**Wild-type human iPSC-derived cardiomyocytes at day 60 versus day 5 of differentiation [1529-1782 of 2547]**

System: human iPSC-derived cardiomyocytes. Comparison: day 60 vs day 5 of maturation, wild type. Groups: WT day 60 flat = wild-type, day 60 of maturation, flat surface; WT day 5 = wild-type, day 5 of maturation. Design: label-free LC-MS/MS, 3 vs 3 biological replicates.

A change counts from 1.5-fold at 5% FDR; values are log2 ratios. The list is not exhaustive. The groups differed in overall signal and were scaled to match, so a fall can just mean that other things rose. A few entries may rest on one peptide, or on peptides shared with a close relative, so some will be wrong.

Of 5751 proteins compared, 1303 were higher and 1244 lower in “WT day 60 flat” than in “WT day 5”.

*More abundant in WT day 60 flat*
ISOC2 [Q96AB3]: +2.4, 3/3 agree; RAB3A [P20336]: +2.3, 2/2 agree; PYURF [Q96I23]: +2.3, 3/3 agree; RRP8 [O43159]: +2.3, 3/3 agree; NADK2 [Q4G0N4]: +2.3, 3/3 agree; CAST [A0A6Q8PFE5]: +2.3, 3/3 agree; ITGA9 [Q13797]: +2.3, 3/3 agree; ANXA1 [P04083]: +2.3, 3/3 agree; STAT3 [P40763]: +2.3, 3/3 agree; RPS6KA3 [B1AXG1]: +2.3, 3/3 agree; ACAD10 [Q6JQN1]: +2.3, 3/3 agree; PNPLA8 [Q9NP80]: +2.3, 3/3 agree; EHD4 [Q9H223]: +2.3, 3/3 agree; TSC22D4 [Q9Y3Q8]: +2.3, 3/3 agree; SLIT3 [O75094]: +2.3, 3/3 agree; BCS1L [Q9Y276]: +2.3, 3/3 agree; NDUFB9 [Q9Y6M9]: +2.3, 3/3 agree; MPP7 [Q5T2T1]: +2.3, 3/3 agree.
PRDX5 [P30044]: +2.3, 3/3 agree; VPS37B [Q9H9H4]: +2.3, 3/3 agree; NDUFAF3 [Q9BU61]: +2.3, 3/3 agree; MT-CO1 [P00395]: +2.3, 3/3 agree; ERBIN [Q96RT1]: +2.3, 3/3 agree; VDAC1 [P21796]: +2.3, 3/3 agree; ACAD9 [Q9H845]: +2.3, 3/3 agree; ACAA1 [P09110]: +2.3, 3/3 agree; FBP1 [P09467]: +2.3, 2/2 agree; SUN1 [E9PHI4]: +2.3, 3/3 agree; TUFM [P49411]: +2.3, 3/3 agree; NUP210L [Q5VU65]: +2.3, 3/3 agree; GNPDA2 [Q8TDQ7]: +2.3, 3/3 agree; USP13 [Q92995]: +2.2, 3/3 agree; AK4 [P27144]: +2.2, 3/3 agree; VCAM1 [P19320]: +2.2, 3/3 agree; FGGY [C9J015]: +2.2, 3/3 agree; DBT [P11182]: +2.2, 3/3 agree.
PLA2G15 [H3BPT3]: +2.2, 3/3 agree; ME2 [P23368]: +2.2, 3/3 agree; CRYM [Q14894]: +2.2, 3/3 agree; PPIF [P30405]: +2.2, 3/3 agree; LYPLAL1 [Q5VWZ2]: +2.2, 3/3 agree; GATD3B [A0A0B4J2D5]: +2.2, 3/3 agree; DMAC2L [Q99766]: +2.2, 3/3 agree; C8orf82 [Q6P1X6]: +2.2, 3/3 agree; DHRS4L2 [Q6PKH6]: +2.2, 3/3 agree; MT-ATP6 [P00846]: +2.2, 3/3 agree; HCN2 [Q9UL51]: +2.2, 3/3 agree; MEX3A [A1L020]: +2.2, 3/3 agree; TRPM4 [Q8TD43]: +2.2, 2/2 agree; TGFB1I1 [O43294]: +2.2, 3/3 agree; TIMM9 [Q9Y5J7]: +2.2, 3/3 agree; ANXA6 [P08133]: +2.2, 3/3 agree; SEPTIN6 [Q14141]: +2.2, 3/3 agree; TBX3 [O15119]: +2.2, 3/3 agree.
MYO1C [O00159]: +2.2, 3/3 agree; SCCPDH [Q8NBX0]: +2.2, 3/3 agree; PDK3 [Q15120]: +2.2, 3/3 agree; BORCS7-ASMT [A0A0B4J1R7]: +2.2, 3/3 agree; TAX1BP3 [O14907]: +2.2, 3/3 agree; NFKB1 [P19838]: +2.2, 3/3 agree; NDUFV1 [G3V0I5]: +2.2, 3/3 agree; SMARCD3 [Q6STE5]: +2.2, 3/3 agree; PDP1 [Q9P0J1]: +2.2, 3/3 agree; ACAD8 [Q9UKU7]: +2.2, 3/3 agree; JMJD7 [P0C870]: +2.2, 3/3 agree; UQCRFS1 [P47985]: +2.2, 3/3 agree; ARMCX2 [Q7L311]: +2.2, 3/3 agree; NDUFAF6 [A0A075B6P0]: +2.2, 3/3 agree; NDUFA11 [Q86Y39]: +2.1, 3/3 agree; CHCHD10 [B5MBW9]: +2.1, 2/2 agree; PIEZO1 [Q92508]: +2.1, 3/3 agree; ALPK2 [Q86TB3]: +2.1, 3/3 agree.
ECH1 [Q13011]: +2.1, 3/3 agree; COL4A6 [Q14031]: +2.1, 3/3 agree; COQ7 [H3BP28]: +2.1, 3/3 agree; UBXN6 [Q9BZV1]: +2.1, 3/3 agree; PHKA2 [P46019]: +2.1, 3/3 agree; ME1 [P48163]: +2.1, 3/3 agree; ARHGEF17 [Q96PE2]: +2.1, 3/3 agree; VAMP3 [Q15836]: +2.1, 3/3 agree; SACS [Q9NZJ4]: +2.1, 3/3 agree; MAPKAP1 [Q9BPZ7]: +2.1, 3/3 agree; COMTD1 [Q86VU5]: +2.1, 3/3 agree; TSC1 [A0A2R8Y5N2]: +2.1, 2/2 agree; SPRYD4 [Q8WW59]: +2.1, 3/3 agree; ATPAF2 [Q8N5M1]: +2.1, 3/3 agree; TUBB6 [Q9BUF5]: +2.1, 3/3 agree; DNAJC13 [O75165]: +2.1, 3/3 agree; MT-CO2 [P00403]: +2.1, 3/3 agree; GALM [Q96C23]: +2.1, 3/3 agree.
ACTN1 [A0A7I2V4Y4]: +2.1, 3/3 agree; NDUFS2 [O75306]: +2.1, 3/3 agree; PTPRD [P23468]: +2.1, 3/3 agree; TMX4 [Q9H1E5]: +2.1, 3/3 agree; ACADVL [P49748]: +2.1, 3/3 agree; EML1 [A0A3B3IU69]: +2.1, 3/3 agree; NDUFB8 [O95169]: +2.1, 3/3 agree; RFTN1 [G3XAJ6]: +2.1, 3/3 agree; DAPK3 [O43293]: +2.1, 3/3 agree; GNAI1 [P63096]: +2.1, 3/3 agree; NDUFAF1 [H0YNN4]: +2.1, 3/3 agree; PHYHD1 [Q5SRE7]: +2.1, 3/3 agree; GNA11 [P29992]: +2.1, 3/3 agree; DCTN5 [I3L0U8]: +2.1, 3/3 agree; TARS2 [Q9BW92]: +2.1, 3/3 agree; DNAJB4 [Q9UDY4]: +2.1, 3/3 agree; LGALS1 [P09382]: +2.1, 3/3 agree; BDH2 [Q9BUT1]: +2.1, 3/3 agree.
SLC35A4 [L0R6Q1]: +2.0, 3/3 agree; GUK1 [B1ANH2]: +2.0, 3/3 agree; NDRG3 [Q5TH30]: +2.0, 3/3 agree; ECHS1 [P30084]: +2.0, 3/3 agree; NDUFA4 [O00483]: +2.0, 3/3 agree; SDHA [P31040]: +2.0, 3/3 agree; PKD2 [B4DFN3]: +2.0, 3/3 agree; NDEL1 [A6NIZ0]: +2.0, 3/3 agree; EPM2AIP1 [Q7L775]: +2.0, 3/3 agree; EPB41L3 [A0A0A0MRA8]: +2.0, 3/3 agree; DLST [P36957]: +2.0, 3/3 agree; HSDL1 [Q3SXM5]: +2.0, 3/3 agree; MOCS3 [O95396]: +2.0, 2/2 agree; HINT2 [Q9BX68]: +2.0, 3/3 agree; UQCRC1 [P31930]: +2.0, 3/3 agree; MYO1B [E9PDF6]: +2.0, 3/3 agree; NDUFS3 [O75489]: +2.0, 3/3 agree; LRRFIP2 [Q9Y608]: +2.0, 3/3 agree.
GNAS [Q5JWF2]: +2.0, 3/3 agree.

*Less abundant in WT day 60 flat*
LBR [Q14739]: -1.7, 3/3 agree; CENPC [Q03188]: -1.7, 3/3 agree; DDX27 [Q96GQ7]: -1.7, 3/3 agree; PCNA [P12004]: -1.7, 3/3 agree; PAICS [P22234]: -1.7, 3/3 agree; DDX39A [O00148]: -1.7, 3/3 agree; NACC1 [Q96RE7]: -1.7, 3/3 agree; DDX46 [A0A0C4DG89]: -1.7, 3/3 agree; KRTCAP3 [H7BZ70]: -1.7, 3/3 agree; SUPT4H1 [P63272]: -1.7, 3/3 agree; PSTPIP2 [Q9H939]: -1.7, 3/3 agree; PRPS2 [P11908]: -1.7, 2/2 agree; GTF2F1 [P35269]: -1.7, 2/2 agree; SOAT1 [B1APM4]: -1.7, 3/3 agree; UBXN7 [O94888]: -1.7, 3/3 agree; NDC80 [O14777]: -1.7, 3/3 agree; PGGHG [Q32M88]: -1.7, 3/3 agree.
RCN2 [Q14257]: -1.7, 3/3 agree; RAB11FIP1 [Q6WKZ4]: -1.7, 3/3 agree; POLR2B [C9J2Y9]: -1.7, 3/3 agree; AAAS [Q9NRG9]: -1.7, 3/3 agree; CMSS1 [Q9BQ75]: -1.7, 3/3 agree; HMGB3 [O15347]: -1.7, 3/3 agree; FAM184A [H0Y672]: -1.7, 3/3 agree; BTF3 [P20290]: -1.7, 3/3 agree; RAB43 [C9JFM7]: -1.7, 3/3 agree; HNRNPA1 [A0A7I2V3R8]: -1.7, 3/3 agree; AHCYL2 [H0Y8B3]: -1.7, 3/3 agree; POLR1F [Q3B726]: -1.7, 3/3 agree; SIN3A [Q96ST3]: -1.7, 3/3 agree; SH3BP4 [Q9P0V3]: -1.7, 2/2 agree; RPP30 [P78346]: -1.7, 3/3 agree; BLOC1S6 [H3BST1]: -1.7, 3/3 agree; NOB1 [Q9ULX3]: -1.7, 3/3 agree.
SLC27A3 [X6R3N0]: -1.7, 3/3 agree; UBE2C [O00762]: -1.7, 3/3 agree; RBM3 [P98179]: -1.7, 3/3 agree; INTS6 [B3KQH5]: -1.7, 3/3 agree; CRNKL1 [Q9BZJ0]: -1.7, 3/3 agree; MORC2 [Q9Y6X9]: -1.7, 3/3 agree; QRICH1 [Q2TAL8]: -1.7, 3/3 agree; MAP4K3 [Q8IVH8]: -1.7, 3/3 agree; GTF3C4 [Q9UKN8]: -1.7, 3/3 agree; PTOV1 [A0A0C4DGR2]: -1.7, 3/3 agree; MYO6 [A0A0A0MRM8]: -1.7, 3/3 agree; Lethal(3)malignant brain tumor-like protein 1 (A0A590UK80): -1.6, 2/2 agree; ZBED1 [O96006]: -1.6, 2/2 agree; PTBP3 [O95758]: -1.6, 3/3 agree; XRCC4 [Q13426]: -1.6, 3/3 agree; SP3 [H0Y7L6]: -1.6, 3/3 agree; ANAPC4 [Q9UJX5]: -1.6, 3/3 agree.
TCOF1 [A0A2R8Y4M7]: -1.6, 3/3 agree; S100A11 [P31949]: -1.6, 3/3 agree; CAP1 [Q01518]: -1.6, 3/3 agree; GABPB1 [Q06547]: -1.6, 3/3 agree; CPSF3 [Q9UKF6]: -1.6, 3/3 agree; MTMR12 [Q9C0I1]: -1.6, 3/3 agree; XPO5 [Q9HAV4]: -1.6, 3/3 agree; TFDP3 [Q5H9I0]: -1.6, 3/3 agree; EOGT [Q5NDL2]: -1.6, 3/3 agree; GMFB [G3V4P8]: -1.6, 3/3 agree; NCBP1 [Q09161]: -1.6, 3/3 agree; SF3B4 [Q15427]: -1.6, 3/3 agree; GCC2 [Q8IWJ2]: -1.6, 3/3 agree; FTO [Q9C0B1]: -1.6, 3/3 agree; RIOK2 [Q9BVS4]: -1.6, 2/2 agree; SRM [P19623]: -1.6, 3/3 agree; TOM1L1 [O75674]: -1.6, 2/2 agree.
CDK4 [P11802]: -1.6, 3/3 agree; UNC119 [C9JSK0]: -1.6, 3/3 agree; HIRA [P54198]: -1.6, 3/3 agree; HNRNPH3 [P31942]: -1.6, 3/3 agree; PBRM1 [Q86U86]: -1.6, 3/3 agree; SH3BP1 [Q9Y3L3]: -1.6, 3/3 agree; POLR2H [C9JLU1]: -1.6, 3/3 agree; KAT7 [O95251]: -1.6, 3/3 agree; SMAD4 [K7EIU8]: -1.6, 3/3 agree; GOLGA3 [Q08378]: -1.6, 3/3 agree; TIA1 [F8W8I6]: -1.6, 3/3 agree; UBTF [E9PKP7]: -1.6, 3/3 agree; PASK [Q96RG2]: -1.6, 3/3 agree; UTP4 [Q969X6]: -1.6, 3/3 agree; FAM3C [Q92520]: -1.6, 3/3 agree; RABEPK [Q7Z6M1]: -1.6, 2/2 agree; SRPK1 [H3BLV9]: -1.5, 3/3 agree.
RFC2 [P35250]: -1.5, 3/3 agree; PRMT1 [E9PKG1]: -1.5, 3/3 agree; CDC123 [O75794]: -1.5, 3/3 agree; CBX3 [Q13185]: -1.5, 3/3 agree; FUBP1 [Q96AE4]: -1.5, 3/3 agree; DNAJC8 [O75937]: -1.5, 3/3 agree; ZC3H7B [Q9UGR2]: -1.5, 3/3 agree; PDXDC1 [Q6P996]: -1.5, 3/3 agree; HAUS8 [Q9BT25]: -1.5, 3/3 agree; RRBP1 [Q9P2E9]: -1.5, 3/3 agree; BUD31 [P41223]: -1.5, 3/3 agree; DUSP23 [Q9BVJ7]: -1.5, 3/3 agree; HNRNPF [P52597]: -1.5, 3/3 agree; MTHFD1 [F5H2F4]: -1.5, 3/3 agree; ASNSD1 [U3KQK8]: -1.5, 3/3 agree; BCAS2 [O75934]: -1.5, 3/3 agree; CMYA5 [Q8N3K9]: -1.5, 3/3 agree.
EHMT2 [A2ABF8]: -1.5, 3/3 agree; SRSF1 [J3KTL2]: -1.5, 3/3 agree; NSUN2 [Q08J23]: -1.5, 3/3 agree; EYA3 [B1APR7]: -1.5, 3/3 agree; PYM1 [Q9BRP8]: -1.5, 3/3 agree; NELFB [A0A5H1ZRP4]: -1.5, 3/3 agree; FUS [P35637]: -1.5, 3/3 agree; HMGCS2 [P54868]: -1.5, 3/3 agree; RAVER1 [A0A087WZ13]: -1.5, 3/3 agree; NEK2 [F6U4U2]: -1.5, 3/3 agree; MORF4L2 [Q5JXX2]: -1.5, 3/3 agree; CDK12 [Q9NYV4]: -1.5, 3/3 agree; C1orf122 [Q6ZSJ8]: -1.5, 3/3 agree; TRMT1L [Q7Z2T5]: -1.5, 3/3 agree; NUP43 [Q8NFH3]: -1.5, 3/3 agree; ARFGEF1 [Q9Y6D6]: -1.5, 3/3 agree; RHOBTB3 [O94955]: -1.5, 3/3 agree.
ACTB [A0A6Q8PFE4]: -1.5, 3/3 agree; PPP4C [P60510]: -1.5, 3/3 agree; TRMT5 [Q32P41]: -1.5, 3/3 agree; LEO1 [Q8WVC0]: -1.5, 3/3 agree; SLC25A22 [E9PJH7]: -1.5, 2/2 agree; CTR9 [Q6PD62]: -1.5, 3/3 agree; CCZ1B [P86790]: -1.5, 3/3 agree; GTF2E1 [P29083]: -1.5, 2/2 agree.